## DKC1 (Uncharacterized protein), Sus scrofa

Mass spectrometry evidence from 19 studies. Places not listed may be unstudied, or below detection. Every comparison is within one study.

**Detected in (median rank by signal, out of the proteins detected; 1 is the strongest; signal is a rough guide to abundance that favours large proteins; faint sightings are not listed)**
- granulosa cells [rank 620 of 4300 (1 study)]
- pancreatic ductal organoids [rank 1100 of 8300 (1 study)]
- anterior pituitary cells [rank 1000 of 6400 (1 study)]
- pancreas [rank 1100 of 6500 (2 studies, 860 to 1300)]
- peripheral blood mononuclear cells [rank 790 of 2800 (1 study)]
- kidney [rank 940 of 3300 (1 study)]
- cecum [rank 1100 of 3500 (1 study)]
- lung [rank 1500 of 6100 (1 study)]
- IPEC-J2 cells [rank 910 of 2000 (1 study)]
- IPEC-J2 cells (Sus scrofa with Salmonella enterica) [rank 940 of 2100 (1 study)]
- distal colon [rank 1200 of 3200 (1 study)]
- stomach pylorus [rank 1300 of 3000 (1 study)]
- left atrium [rank 1700 of 5200 (1 study)]
- endometrium [rank 1700 of 5100 (1 study)]
- liver [rank 1900 of 5600 (1 study)]
- right atrium [rank 1800 of 5200 (1 study)]
- glomerulus [rank 950 of 1400 (1 study)]
- lung [rank 1800 of 4600 (1 study)]
- right ventricle [rank 1900 of 5000 (1 study)]
- longissimus dorsi muscle [rank 2000 of 5100 (1 study)]
- left ventricle [rank 2000 of 5000 (1 study)]
- airway leukocytes [rank 1400 of 2400 (1 study)]
- proximal colon [rank 1800 of 3500 (1 study)]
- ileum [rank 1800 of 3300 (1 study)]
- duodenum [rank 2000 of 3500 (1 study)]
- heart left ventricle [rank 2200 of 3500 (1 study)]
- caudate nucleus [rank 3100 of 5100 (1 study)]

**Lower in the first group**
- 6 months vs 0 months old, large-body Lijiang pigs [longissimus dorsi muscle of large-body Lijiang pigs]: 1.9x (n=3)